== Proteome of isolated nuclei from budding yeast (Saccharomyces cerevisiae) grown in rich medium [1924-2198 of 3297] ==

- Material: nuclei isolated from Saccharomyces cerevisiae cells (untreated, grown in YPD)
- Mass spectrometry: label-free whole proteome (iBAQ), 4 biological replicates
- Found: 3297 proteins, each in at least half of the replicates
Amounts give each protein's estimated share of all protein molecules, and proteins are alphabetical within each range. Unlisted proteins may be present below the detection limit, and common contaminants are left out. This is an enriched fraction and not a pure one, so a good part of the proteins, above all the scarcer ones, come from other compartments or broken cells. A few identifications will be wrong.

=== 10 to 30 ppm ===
{"Gene": "ABP140", "Protein id": "Q08641", "Protein name": "tRNA(Thr) (cytosine(32)-N(3))-methyltransferase"}
{"Gene": "ADD66", "Protein id": "P36040", "Protein name": "Proteasome assembly chaperone 2"}
{"Gene": "ADP1", "Protein id": "P25371", "Protein name": "Probable ATP-dependent permease"}
{"Gene": "AIM23", "Protein id": "P47015", "Protein name": "Altered inheritance of mitochondria protein 23, mitochondrial"}
{"Gene": "AIM39", "Protein id": "Q08223", "Protein name": "Altered inheritance of mitochondria protein 39, mitochondrial"}
{"Gene": "AIP1", "Protein id": "P46680", "Protein name": "Actin-interacting protein 1"}
{"Gene": "ALB1", "Protein id": "P47019", "Protein name": "Ribosome biogenesis protein ALB1"}
{"Gene": "ALG11", "Protein id": "P53954", "Protein name": "GDP-Man:Man(3)GlcNAc(2)-PP-Dol alpha-1,2-mannosyltransferase"}
{"Gene": "ANT1", "Protein id": "Q06497", "Protein name": "Peroxisomal adenine nucleotide transporter 1"}
{"Gene": "AOS1", "Protein id": "Q06624", "Protein name": "DNA damage tolerance protein RHC31"}
{"Gene": "ARC19", "Protein id": "P33204", "Protein name": "Actin-related protein 2/3 complex subunit 4"}
{"Gene": "ARF3", "Protein id": "P40994", "Protein name": "ADP-ribosylation factor 3"}
{"Gene": "ARG4", "Protein id": "P04076", "Protein name": "Argininosuccinate lyase"}
{"Gene": "ARG8", "Protein id": "P18544", "Protein name": "Acetylornithine aminotransferase, mitochondrial"}
{"Gene": "AST1", "Protein id": "P35183", "Protein name": "Protein AST1"}
{"Gene": "ATP10", "Protein id": "P18496", "Protein name": "Mitochondrial ATPase complex subunit ATP10"}
{"Gene": "ATP25", "Protein id": "Q03153", "Protein name": "ATPase synthesis protein 25, mitochondrial"}
{"Gene": "BCH2", "Protein id": "P36122", "Protein name": "Protein BCH2"}
{"Gene": "BCS1", "Protein id": "P32839", "Protein name": "Mitochondrial chaperone BCS1"}
{"Gene": "BEM4", "Protein id": "P39011", "Protein name": "GTPase-GDP dissociation stimulator BEM4"}
{"Gene": "BIM1", "Protein id": "P40013", "Protein name": "Protein BIM1"}
{"Gene": "BRE5", "Protein id": "P53741", "Protein name": "UBP3-associated protein BRE5"}
{"Gene": "BRF1", "Protein id": "P29056", "Protein name": "Transcription factor IIIB 70 kDa subunit"}
{"Gene": "BUB1", "Protein id": "P41695", "Protein name": "Spindle assembly checkpoint serine/threonine-protein kinase BUB1"}
{"Gene": "BUD22", "Protein id": "Q04347", "Protein name": "Bud site selection protein 22"}
{"Gene": "BYE1", "Protein id": "P36106", "Protein name": "Transcription factor BYE1"}
{"Gene": "CAB4", "Protein id": "P53332", "Protein name": "Phosphopantetheine adenylyltransferase"}
{"Gene": "CAB5", "Protein id": "Q03941", "Protein name": "Dephospho-CoA kinase CAB5"}
{"Gene": "CDC24", "Protein id": "P11433", "Protein name": "Cell division control protein 24"}
{"Gene": "CDC36", "Protein id": "P06100", "Protein name": "General negative regulator of transcription subunit 2"}
{"Gene": "CDC55", "Protein id": "Q00362", "Protein name": "Protein phosphatase PP2A regulatory subunit B"}
{"Gene": "CEG1", "Protein id": "Q01159", "Protein name": "mRNA-capping enzyme subunit alpha"}
{"Gene": "CMK2", "Protein id": "P22517", "Protein name": "Calcium/calmodulin-dependent protein kinase II"}
{"Gene": "CMR1", "Protein id": "Q12510", "Protein name": "DNA damage-binding protein CMR1"}
{"Gene": "COQ11", "Protein id": "Q05892", "Protein name": "MIOREX complex component 2"}
{"Gene": "COQ3", "Protein id": "P27680", "Protein name": "Ubiquinone biosynthesis O-methyltransferase, mitochondrial"}
{"Gene": "COX17", "Protein id": "Q12287", "Protein name": "Cytochrome c oxidase copper chaperone"}
{"Gene": "CST26", "Protein id": "P38226", "Protein name": "2-acyl-1-lysophosphatidylinositol acyltransferase"}
{"Gene": "DAP2", "Protein id": "P18962", "Protein name": "Dipeptidyl aminopeptidase B"}
{"Gene": "DBP10", "Protein id": "Q12389", "Protein name": "ATP-dependent RNA helicase DBP10"}
{"Gene": "DCP2", "Protein id": "P53550", "Protein name": "m7GpppN-mRNA hydrolase"}
{"Gene": "DGK1", "Protein id": "Q12382", "Protein name": "CTP-dependent diacylglycerol kinase 1"}
{"Gene": "DOA1", "Protein id": "P36037", "Protein name": "Protein DOA1"}
{"Gene": "DOP1", "Protein id": "Q03921", "Protein name": "Protein DOP1"}
{"Gene": "DPB2", "Protein id": "P24482", "Protein name": "DNA polymerase epsilon subunit B"}
{"Gene": "DRN1", "Protein id": "P53255", "Protein name": "CWF19-like protein DRN1"}
{"Gene": "DSL1", "Protein id": "P53847", "Protein name": "Protein transport protein DSL1"}
{"Gene": "DUN1", "Protein id": "P39009", "Protein name": "DNA damage response protein kinase DUN1"}
{"Gene": "DUO1", "Protein id": "P53168", "Protein name": "DASH complex subunit DUO1"}
{"Gene": "EAF6", "Protein id": "P47128", "Protein name": "Chromatin modification-related protein EAF6"}
{"Gene": "EAP1", "Protein id": "P36041", "Protein name": "Protein EAP1"}
{"Gene": "EDC3", "Protein id": "P39998", "Protein name": "Enhancer of mRNA-decapping protein 3"}
{"Gene": "EIS1", "Protein id": "Q05050", "Protein name": "Eisosome protein 1"}
{"Gene": "ELO2", "Protein id": "P25358", "Protein name": "Fatty acid elongase 2"}
{"Gene": "EMI1", "Protein id": "Q04406", "Protein name": "Early meiotic induction protein 1"}
{"Gene": "EMI2", "Protein id": "Q04409", "Protein name": "Putative glucokinase-2"}
{"Gene": "EMW1", "Protein id": "P42842", "Protein name": "Essential for maintenance of the cell wall protein 1"}
{"Gene": "ENT2", "Protein id": "Q05785", "Protein name": "Epsin-2"}
{"Gene": "ENT5", "Protein id": "Q03769", "Protein name": "Epsin-5"}
{"Gene": "EPS1", "Protein id": "P40557", "Protein name": "ER-retained PMA1-suppressing protein 1"}
{"Gene": "ERG7", "Protein id": "P38604", "Protein name": "Lanosterol synthase ERG7"}
{"Gene": "EXG1", "Protein id": "P23776", "Protein name": "Glucan 1,3-beta-glucosidase I/II"}
{"Gene": "FAR8", "Protein id": "Q05040", "Protein name": "Factor arrest protein 8"}
{"Gene": "FCY2", "Protein id": "P17064", "Protein name": "Purine-cytosine permease FCY2"}
{"Gene": "FDC1", "Protein id": "Q03034", "Protein name": "Ferulic acid decarboxylase 1"}
{"Gene": "FMP42", "Protein id": "Q04991", "Protein name": "Protein FMP42"}
{"Gene": "FOL2", "Protein id": "P51601", "Protein name": "GTP cyclohydrolase 1"}
{"Gene": "FRA1", "Protein id": "Q07825", "Protein name": "Putative Xaa-Pro aminopeptidase FRA1"}
{"Gene": "FRE7", "Protein id": "Q12333", "Protein name": "Ferric/cupric reductase transmembrane component 7"}
{"Gene": "FUN30", "Protein id": "P31380", "Protein name": "ATP-dependent helicase FUN30"}
{"Gene": "GCD10", "Protein id": "P41814", "Protein name": "tRNA (adenine(58)-N(1))-methyltransferase non-catalytic subunit TRM6"}
{"Gene": "GCV2", "Protein id": "P49095", "Protein name": "Glycine dehydrogenase (decarboxylating), mitochondrial"}
{"Gene": "GIN4", "Protein id": "Q12263", "Protein name": "Serine/threonine-protein kinase GIN4"}
{"Gene": "GON7", "Protein id": "P46984", "Protein name": "EKC/KEOPS complex subunit GON7"}
{"Gene": "GPI8", "Protein id": "P49018", "Protein name": "GPI-anchor transamidase"}
{"Gene": "GRE3", "Protein id": "P38715", "Protein name": "NADPH-dependent aldose reductase GRE3"}
{"Gene": "GRX6", "Protein id": "Q12438", "Protein name": "Monothiol glutaredoxin-6"}
{"Gene": "GRX7", "Protein id": "P38068", "Protein name": "Monothiol glutaredoxin-7"}
{"Gene": "GTF1", "Protein id": "P53260", "Protein name": "Glutamyl-tRNA(Gln) amidotransferase subunit F, mitochondrial"}
{"Gene": "GTR2", "Protein id": "P53290", "Protein name": "GTP-binding protein GTR2"}
{"Gene": "GTS1", "Protein id": "P40956", "Protein name": "Protein GTS1"}
{"Gene": "GYL1", "Protein id": "Q04322", "Protein name": "Probable GTPase-activating protein GYL1"}
{"Gene": "HAT2", "Protein id": "P39984", "Protein name": "Histone acetyltransferase type B subunit 2"}
{"Gene": "HEH2", "Protein id": "Q03281", "Protein name": "Inner nuclear membrane protein HEH2"}
{"Gene": "HIS1", "Protein id": "P00498", "Protein name": "ATP phosphoribosyltransferase"}
{"Gene": "HIT1", "Protein id": "P46973", "Protein name": "Protein HIT1"}
{"Gene": "HMG2", "Protein id": "P12684", "Protein name": "3-hydroxy-3-methylglutaryl-coenzyme A reductase 2"}
{"Gene": "HNT2", "Protein id": "P49775", "Protein name": "Bis(5'-adenosyl)-triphosphatase"}
{"Gene": "HRD3", "Protein id": "Q05787", "Protein name": "ERAD-associated E3 ubiquitin-protein ligase component HRD3"}
{"Gene": "HRR25", "Protein id": "P29295", "Protein name": "Casein kinase I homolog HRR25"}
{"Gene": "IDS2", "Protein id": "P46958", "Protein name": "IME2-dependent-signaling protein"}
{"Gene": "IKI3", "Protein id": "Q06706", "Protein name": "Elongator complex protein 1"}
{"Gene": "IML2", "Protein id": "P47031", "Protein name": "Inclusion body clearance protein IML2"}
{"Gene": "INA22", "Protein id": "P40576", "Protein name": "Inner membrane assembly complex subunit 22"}
{"Gene": "INM2", "Protein id": "Q05533", "Protein name": "Inositol monophosphatase 2"}
{"Gene": "ISA2", "Protein id": "Q12425", "Protein name": "Iron-sulfur assembly protein 2"}
{"Gene": "LAM6", "Protein id": "Q08001", "Protein name": "Membrane-anchored lipid-binding protein LAM6"}
{"Gene": "LEA1", "Protein id": "Q08963", "Protein name": "U2 small nuclear ribonucleoprotein A'"}
{"Gene": "LEO1", "Protein id": "P38439", "Protein name": "RNA polymerase-associated protein LEO1"}
{"Gene": "LGE1", "Protein id": "Q02796", "Protein name": "Transcriptional regulatory protein LGE1"}
{"Gene": "LRO1", "Protein id": "P40345", "Protein name": "Phospholipid:diacylglycerol acyltransferase"}
{"Gene": "LSB3/YSC84", "Protein id": "P43603", "Protein name": "LAS seventeen-binding protein 3"}
{"Gene": "LTO1", "Protein id": "P53846", "Protein name": "Protein LTO1"}
{"Gene": "LTP1", "Protein id": "P40347", "Protein name": "Low molecular weight phosphotyrosine protein phosphatase"}
{"Gene": "LUC7", "Protein id": "Q07508", "Protein name": "Protein LUC7"}
{"Gene": "MBA1", "Protein id": "P38300", "Protein name": "Inner membrane mitoribosome receptor MBA1, mitochondrial"}
{"Gene": "MCP2", "Protein id": "Q06567", "Protein name": "ABC1 family protein MCP2"}
{"Gene": "MDE1", "Protein id": "P47095", "Protein name": "Methylthioribulose-1-phosphate dehydratase"}
{"Gene": "MDJ2", "Protein id": "P42834", "Protein name": "Mitochondrial DnaJ homolog 2"}
{"Gene": "MDL1", "Protein id": "P33310", "Protein name": "ATP-dependent permease MDL1, mitochondrial"}
{"Gene": "MDM10", "Protein id": "P18409", "Protein name": "Mitochondrial distribution and morphology protein 10"}
{"Gene": "MED1", "Protein id": "Q12321", "Protein name": "Mediator of RNA polymerase II transcription subunit 1"}
{"Gene": "MET22", "Protein id": "P32179", "Protein name": "3'(2'),5'-bisphosphate nucleotidase"}
{"Gene": "MET4", "Protein id": "P32389", "Protein name": "Transcriptional activator of sulfur metabolism MET4"}
{"Gene": "MIX17", "Protein id": "Q03667", "Protein name": "Mitochondrial intermembrane space cysteine motif-containing protein MIX17"}
{"Gene": "MKC7", "Protein id": "P53379", "Protein name": "Aspartic proteinase MKC7"}
{"Gene": "MLC2", "Protein id": "Q06580", "Protein name": "Myosin light chain 2"}
{"Gene": "MLP1", "Protein id": "Q02455", "Protein name": "Protein MLP1"}
{"Gene": "MMT2", "Protein id": "Q08970", "Protein name": "Mitochondrial metal transporter 2"}
{"Gene": "MPS3", "Protein id": "P47069", "Protein name": "Spindle pole body assembly component MPS3"}
{"Gene": "MRM2", "Protein id": "P53123", "Protein name": "rRNA methyltransferase 2, mitochondrial"}
{"Gene": "MRPL23", "Protein id": "Q12487", "Protein name": "Large ribosomal subunit protein uL13m"}
{"Gene": "MRS3", "Protein id": "P10566", "Protein name": "Mitochondrial RNA-splicing protein MRS3"}
{"Gene": "MRS4", "Protein id": "P23500", "Protein name": "Mitochondrial RNA-splicing protein MRS4"}
{"Gene": "MRX4", "Protein id": "Q12467", "Protein name": "MIOREX complex component 4"}
{"Gene": "MSD1", "Protein id": "P15179", "Protein name": "Aspartate--tRNA ligase, mitochondrial"}
{"Gene": "MSH6", "Protein id": "Q03834", "Protein name": "DNA mismatch repair protein MSH6"}
{"Gene": "MST1", "Protein id": "P07236", "Protein name": "Threonine--tRNA ligase, mitochondrial"}
{"Gene": "MTG1", "Protein id": "Q03151", "Protein name": "Mitochondrial GTPase 1"}
{"Gene": "MTO1", "Protein id": "P53070", "Protein name": "Mitochondrial translation optimization protein 1"}
{"Gene": "MTW1", "Protein id": "P39731", "Protein name": "Kinetochore-associated protein MTW1"}
{"Gene": "MUP1", "Protein id": "P50276", "Protein name": "High-affinity methionine permease"}
{"Gene": "MYO5", "Protein id": "Q04439", "Protein name": "Myosin-5"}
{"Gene": "NAF1", "Protein id": "P53919", "Protein name": "H/ACA ribonucleoprotein complex non-core subunit NAF1"}
{"Gene": "NAM2", "Protein id": "P11325", "Protein name": "Leucine--tRNA ligase, mitochondrial"}
{"Gene": "NAT2", "Protein id": "P37293", "Protein name": "Putative N-terminal acetyltransferase 2"}
{"Gene": "NBP35", "Protein id": "P52920", "Protein name": "Cytosolic Fe-S cluster assembly factor NBP35"}
{"Gene": "NCA2", "Protein id": "Q12374", "Protein name": "Nuclear control of ATPase protein 2"}
{"Gene": "NCL1", "Protein id": "P38205", "Protein name": "Multisite-specific tRNA:(cytosine-C(5))-methyltransferase"}
{"Gene": "NGG1", "Protein id": "P32494", "Protein name": "SAGA complex subunit NGG1"}
{"Gene": "NNR1", "Protein id": "P40165", "Protein name": "NAD(P)H-hydrate epimerase"}
{"Gene": "NUP145", "Protein id": "P49687", "Protein name": "Nucleoporin NUP145"}
{"Gene": "NUP85", "Protein id": "P46673", "Protein name": "Nucleoporin NUP85"}
{"Gene": "NUS1", "Protein id": "Q12063", "Protein name": "Dehydrodolichyl diphosphate synthase complex subunit NUS1"}
{"Gene": "OCH1", "Protein id": "P31755", "Protein name": "Initiation-specific alpha-1,6-mannosyltransferase"}
{"Gene": "ODC1", "Protein id": "Q03028", "Protein name": "Mitochondrial 2-oxodicarboxylate carrier 1"}
{"Gene": "OPI10", "Protein id": "Q08202", "Protein name": "Protein OPI10"}
{"Gene": "OSW7", "Protein id": "P43611", "Protein name": "Outer spore wall protein 7"}
{"Gene": "OTU2", "Protein id": "P38747", "Protein name": "OTU domain-containing protein 2"}
{"Gene": "PBP4", "Protein id": "Q07362", "Protein name": "Protein PBP4"}
{"Gene": "PEA2", "Protein id": "P40091", "Protein name": "Protein PEA2"}
{"Gene": "PEX19", "Protein id": "Q07418", "Protein name": "Peroxisomal membrane protein import receptor PEX19"}
{"Gene": "PEX4", "Protein id": "P29340", "Protein name": "Ubiquitin-conjugating enzyme E2-21 kDa"}
{"Gene": "PIC2", "Protein id": "P40035", "Protein name": "Mitochondrial phosphate carrier protein 2"}
{"Gene": "PMT6", "Protein id": "P42934", "Protein name": "Dolichyl-phosphate-mannose--protein mannosyltransferase 6"}
{"Gene": "PNC1", "Protein id": "P53184", "Protein name": "Nicotinamidase"}
{"Gene": "POL31", "Protein id": "P46957", "Protein name": "DNA polymerase delta small subunit"}
{"Gene": "PPZ1", "Protein id": "P26570", "Protein name": "Serine/threonine-protein phosphatase PP-Z1"}
{"Gene": "PRI2", "Protein id": "P20457", "Protein name": "DNA primase large subunit"}
{"Gene": "PRP21", "Protein id": "P32524", "Protein name": "Pre-mRNA-splicing factor PRP21"}
{"Gene": "PSP2", "Protein id": "P50109", "Protein name": "Protein PSP2"}
{"Gene": "PTA1", "Protein id": "Q01329", "Protein name": "Pre-tRNA-processing protein PTA1"}
{"Gene": "PTC2", "Protein id": "P39966", "Protein name": "Protein phosphatase 2C homolog 2"}
{"Gene": "PUF3", "Protein id": "Q07807", "Protein name": "mRNA-binding protein PUF3"}
{"Gene": "PUF4", "Protein id": "P25339", "Protein name": "Pumilio homology domain family member 4"}
{"Gene": "PUS4", "Protein id": "P48567", "Protein name": "tRNA pseudouridine synthase 4"}
{"Gene": "PWP2", "Protein id": "P25635", "Protein name": "Periodic tryptophan protein 2"}
{"Gene": "PXP2", "Protein id": "P47148", "Protein name": "Peroxisomal protein 2"}
{"Gene": "QRI1", "Protein id": "P43123", "Protein name": "UDP-N-acetylglucosamine pyrophosphorylase"}
{"Gene": "RAD5", "Protein id": "P32849", "Protein name": "DNA repair protein RAD5"}
{"Gene": "RCN2", "Protein id": "Q12044", "Protein name": "Regulator of calcineurin 2"}
{"Gene": "RDH54", "Protein id": "P38086", "Protein name": "DNA repair and recombination protein RDH54"}
{"Gene": "REE1", "Protein id": "P40893", "Protein name": "Regulation of enolase protein 1"}
{"Gene": "RIM11", "Protein id": "P38615", "Protein name": "Serine/threonine-protein kinase RIM11/MSD1"}
{"Gene": "RKM4", "Protein id": "Q12504", "Protein name": "Ribosomal lysine N-methyltransferase 4"}
{"Gene": "ROT2", "Protein id": "P38138", "Protein name": "Glucosidase 2 subunit alpha"}
{"Gene": "RPL9B", "Protein id": "P51401", "Protein name": "Large ribosomal subunit protein uL6B"}
{"Gene": "RRN10", "Protein id": "P38204", "Protein name": "RNA polymerase I-specific transcription initiation factor RRN10"}
{"Gene": "RRP4", "Protein id": "P38792", "Protein name": "Exosome complex component RRP4"}
{"Gene": "RRP45", "Protein id": "Q05636", "Protein name": "Exosome complex component RRP45"}
{"Gene": "RSC3", "Protein id": "Q06639", "Protein name": "Chromatin structure-remodeling complex protein RSC3"}
{"Gene": "RSM22", "Protein id": "P36056", "Protein name": "Ribosome assembly protein RSM22, mitochondrial"}
{"Gene": "RSM23", "Protein id": "Q01163", "Protein name": "Small ribosomal subunit protein mS29"}
{"Gene": "RTG3", "Protein id": "P38165", "Protein name": "Retrograde regulation protein 3"}
{"Gene": "RTT103", "Protein id": "Q05543", "Protein name": "Regulator of Ty1 transposition protein 103"}
{"Gene": "RUB1", "Protein id": "Q03919", "Protein name": "NEDD8-like protein RUB1"}
{"Gene": "RUD3", "Protein id": "Q12234", "Protein name": "GRIP domain-containing protein RUD3"}
{"Gene": "SAN1", "Protein id": "P22470", "Protein name": "Protein SAN1"}
{"Gene": "SCW10", "Protein id": "Q04951", "Protein name": "Probable family 17 glucosidase SCW10"}
{"Gene": "SDH7", "Protein id": "Q04401", "Protein name": "Succinate dehydrogenase assembly factor 3, mitochondrial"}
{"Gene": "SEC12", "Protein id": "P11655", "Protein name": "Guanine nucleotide-exchange factor SEC12"}
{"Gene": "SET2", "Protein id": "P46995", "Protein name": "Histone-lysine N-methyltransferase, H3 lysine-36 specific"}
{"Gene": "SFB2", "Protein id": "P53953", "Protein name": "SED5-binding protein 2"}
{"Gene": "SFT2", "Protein id": "P38166", "Protein name": "Protein transport protein SFT2"}
{"Gene": "SGM1", "Protein id": "P47166", "Protein name": "Protein SGM1"}
{"Gene": "SGN1", "Protein id": "P40561", "Protein name": "RNA-binding protein SGN1"}
{"Gene": "SHE9", "Protein id": "Q04172", "Protein name": "Sensitive to high expression protein 9, mitochondrial"}
{"Gene": "SHO1", "Protein id": "P40073", "Protein name": "High osmolarity signaling protein SHO1"}
{"Gene": "SLK19", "Protein id": "Q08581", "Protein name": "Kinetochore protein SLK19"}
{"Gene": "SLM1", "Protein id": "P40485", "Protein name": "Phosphatidylinositol 4,5-bisphosphate-binding protein SLM1"}
{"Gene": "SLM3", "Protein id": "Q12093", "Protein name": "Mitochondrial tRNA-specific 2-thiouridylase 1"}
{"Gene": "SLS1", "Protein id": "P42900", "Protein name": "Sigma-like sequence protein 1, mitochondrial"}
{"Gene": "SMC4", "Protein id": "Q12267", "Protein name": "Structural maintenance of chromosomes protein 4"}
{"Gene": "SMC5", "Protein id": "Q08204", "Protein name": "Structural maintenance of chromosomes protein 5"}
{"Gene": "SML1", "Protein id": "Q04964", "Protein name": "Ribonucleotide reductase inhibitor protein SML1"}
{"Gene": "SMY1", "Protein id": "P32364", "Protein name": "Kinesin-related protein SMY1"}
{"Gene": "SNF2", "Protein id": "P22082", "Protein name": "Transcription regulatory protein SNF2"}
{"Gene": "SNF4", "Protein id": "P12904", "Protein name": "5'-AMP-activated protein kinase subunit gamma"}
{"Gene": "SNF5", "Protein id": "P18480", "Protein name": "SWI/SNF chromatin-remodeling complex subunit SNF5"}
{"Gene": "SNF6", "Protein id": "P18888", "Protein name": "Transcription regulatory protein SNF6"}
{"Gene": "SPB4", "Protein id": "P25808", "Protein name": "ATP-dependent rRNA helicase SPB4"}
{"Gene": "SPC110", "Protein id": "P32380", "Protein name": "Spindle pole body component 110"}
{"Gene": "SPE1", "Protein id": "P08432", "Protein name": "Ornithine decarboxylase"}
{"Gene": "SPE2", "Protein id": "P21182", "Protein name": "S-adenosylmethionine decarboxylase proenzyme"}
{"Gene": "SPT20", "Protein id": "P50875", "Protein name": "SAGA complex subunit SPT20"}
{"Gene": "SPT3", "Protein id": "P06844", "Protein name": "SAGA complex subunit SPT3"}
{"Gene": "SRB6", "Protein id": "P32570", "Protein name": "Mediator of RNA polymerase II transcription subunit 22"}
{"Gene": "SRC1", "Protein id": "Q03707", "Protein name": "Inner nuclear membrane protein SRC1"}
{"Gene": "SRP72", "Protein id": "P38688", "Protein name": "Signal recognition particle subunit SRP72"}
{"Gene": "SSF1", "Protein id": "P38789", "Protein name": "Ribosome biogenesis protein SSF1"}
{"Gene": "SSM4", "Protein id": "P40318", "Protein name": "ERAD-associated E3 ubiquitin-protein ligase DOA10"}
{"Gene": "SSU72", "Protein id": "P53538", "Protein name": "RNA polymerase II subunit A C-terminal domain phosphatase SSU72"}
{"Gene": "STE12", "Protein id": "P13574", "Protein name": "Protein STE12"}
{"Gene": "STO1", "Protein id": "P34160", "Protein name": "Nuclear cap-binding protein complex subunit 1"}
{"Gene": "SUA7", "Protein id": "P29055", "Protein name": "Transcription initiation factor IIB"}
{"Gene": "SWC3", "Protein id": "P31376", "Protein name": "SWR1-complex protein 3"}
{"Gene": "TAF1", "Protein id": "P46677", "Protein name": "Transcription initiation factor TFIID subunit 1"}
{"Gene": "TAF11", "Protein id": "Q04226", "Protein name": "Transcription initiation factor TFIID subunit 11"}
{"Gene": "TAF3", "Protein id": "Q12297", "Protein name": "Transcription initiation factor TFIID subunit 3"}
{"Gene": "TAF7", "Protein id": "Q05021", "Protein name": "Transcription initiation factor TFIID subunit 7"}
{"Gene": "TAH11", "Protein id": "P47112", "Protein name": "Cell division cycle protein CDT1"}
{"Gene": "TFB1", "Protein id": "P32776", "Protein name": "General transcription and DNA repair factor IIH subunit TFB1"}
{"Gene": "TIF4632", "Protein id": "P39936", "Protein name": "Eukaryotic initiation factor 4F subunit p130"}
{"Gene": "TIM18", "Protein id": "Q08749", "Protein name": "Mitochondrial import inner membrane translocase subunit TIM18"}
{"Gene": "TLG1", "Protein id": "Q03322", "Protein name": "t-SNARE affecting a late Golgi compartment protein 1"}
{"Gene": "TLG2", "Protein id": "Q08144", "Protein name": "t-SNARE affecting a late Golgi compartment protein 2"}
{"Gene": "TSC10", "Protein id": "P38342", "Protein name": "3-ketodihydrosphingosine reductase TSC10"}
{"Gene": "TY1B-MR1", "Protein id": "Q04214", "Protein name": "Transposon Ty1-MR1 Gag-Pol polyprotein"}
{"Gene": "UAF30", "Protein id": "Q08747", "Protein name": "Upstream activation factor subunit UAF30"}
{"Gene": "UBP10", "Protein id": "P53874", "Protein name": "Ubiquitin carboxyl-terminal hydrolase 10"}
{"Gene": "UBX2", "Protein id": "Q04228", "Protein name": "UBX domain-containing protein 2"}
{"Gene": "UNG1", "Protein id": "P12887", "Protein name": "Uracil-DNA glycosylase"}
{"Gene": "URH1", "Protein id": "Q04179", "Protein name": "Uridine nucleosidase"}
{"Gene": "USA1", "Protein id": "Q03714", "Protein name": "U1 SNP1-associating protein 1"}
{"Gene": "VPS27", "Protein id": "P40343", "Protein name": "Vacuolar protein sorting-associated protein 27"}
{"Gene": "VPS30", "Protein id": "Q02948", "Protein name": "Vacuolar protein sorting-associated protein 30"}
{"Gene": "VTC1", "Protein id": "P40046", "Protein name": "Vacuolar transporter chaperone complex subunit 1"}
{"Gene": "VTC3", "Protein id": "Q02725", "Protein name": "Vacuolar transporter chaperone 3 complex subunit 3"}
{"Gene": "VTC5", "Protein id": "P38966", "Protein name": "Vacuole transporter chaperone complex subunit 5"}
{"Gene": "VTS1", "Protein id": "Q08831", "Protein name": "RNA-binding protein VTS1"}
{"Gene": "WWM1", "Protein id": "P43582", "Protein name": "WW domain-containing protein WWM1"}
{"Gene": "XDJ1", "Protein id": "P39102", "Protein name": "DnaJ protein homolog XDJ1"}
{"Gene": "XRN1", "Protein id": "P22147", "Protein name": "5'-3' exoribonuclease 1"}
{"Gene": "YBL059W", "Protein id": "P34224", "Protein name": "Uncharacterized protein YBL059W"}
{"Gene": "YCR043C", "Protein id": "P25361", "Protein name": "Uncharacterized protein YCR043C"}
{"Gene": "YER010C", "Protein id": "P40011", "Protein name": "4-hydroxy-4-methyl-2-oxoglutarate aldolase"}
{"Gene": "YGR021W", "Protein id": "P53212", "Protein name": "Probable transcriptional regulatory protein HAH1"}
{"Gene": "YGR026W", "Protein id": "P53217", "Protein name": "Uncharacterized membrane protein YGR026W"}
{"Gene": "YGR111W", "Protein id": "P53265", "Protein name": "Uncharacterized protein YGR111W"}
{"Gene": "YGR130C", "Protein id": "P53278", "Protein name": "Uncharacterized protein YGR130C"}
{"Gene": "YGR266W", "Protein id": "P53326", "Protein name": "Uncharacterized protein YGR266W"}
{"Gene": "YHI9", "Protein id": "P38765", "Protein name": "Uncharacterized isomerase YHI9"}
{"Gene": "YIL077C", "Protein id": "P40508", "Protein name": "PUP1 protein homolog"}
{"Gene": "YIM1", "Protein id": "P28625", "Protein name": "Protein YIM1"}
{"Gene": "YLR225C", "Protein id": "Q05948", "Protein name": "Uncharacterized SVF1-like protein YLR225C"}
{"Gene": "YLR407W", "Protein id": "Q06070", "Protein name": "Uncharacterized protein YLR407W"}
{"Gene": "YMR209C", "Protein id": "Q03648", "Protein name": "Uncharacterized protein YMR209C"}
{"Gene": "YMR310C", "Protein id": "Q04867", "Protein name": "Putative methyltransferase YMR310C"}
{"Gene": "YMR315W", "Protein id": "Q04869", "Protein name": "Uncharacterized protein YMR315W"}
{"Gene": "YPD1", "Protein id": "Q07688", "Protein name": "Phosphorelay intermediate protein YPD1"}
{"Gene": "YPL245W", "Protein id": "Q12179", "Protein name": "Uncharacterized protein YPL245W"}
{"Gene": "YPR1", "Protein id": "Q12458", "Protein name": "Aldehyde reductase YPR1"}
{"Gene": "YPR114W", "Protein id": "Q06107", "Protein name": "Uncharacterized TLC domain-containing protein YPR114W"}
{"Gene": "YPS1", "Protein id": "P32329", "Protein name": "Aspartic proteinase 3"}
{"Gene": "YTA7", "Protein id": "P40340", "Protein name": "ATPase histone chaperone YTA7"}